== Metabolite changes 24 h after etoposide in PRDX1-deficient human U2OS cells ==

U2OS cells lacking peroxiredoxin 1 (PRDX1) after CRISPR editing were exposed to 1 µM etoposide for 3 h and then allowed to recover in drug-free medium for 24 h. They were compared with untreated PRDX1-deficient cells. Etoposide causes DNA double-strand breaks by trapping topoisomerase II, and this later time point covers the repair phase.

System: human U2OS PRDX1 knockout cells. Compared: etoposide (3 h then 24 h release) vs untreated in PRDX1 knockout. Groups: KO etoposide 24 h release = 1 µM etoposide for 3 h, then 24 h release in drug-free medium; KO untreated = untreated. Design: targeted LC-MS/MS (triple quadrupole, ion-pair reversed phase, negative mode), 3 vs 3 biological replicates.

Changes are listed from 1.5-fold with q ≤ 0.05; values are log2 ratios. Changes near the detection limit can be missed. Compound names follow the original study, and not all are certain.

Of 125 compounds compared, 1 was higher and 2 lower in “KO etoposide 24 h release” than in “KO untreated”.

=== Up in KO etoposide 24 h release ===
N-Acetylglutamic acid | +0.9, q=0.05

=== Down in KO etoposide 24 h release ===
Uridine | -0.8, q=0.05

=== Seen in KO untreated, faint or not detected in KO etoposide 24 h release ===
dATP | 3/3 replicates

N-acetylglutamic acid is higher and uridine lower after recovery, and dATP was not detected in the treated cells.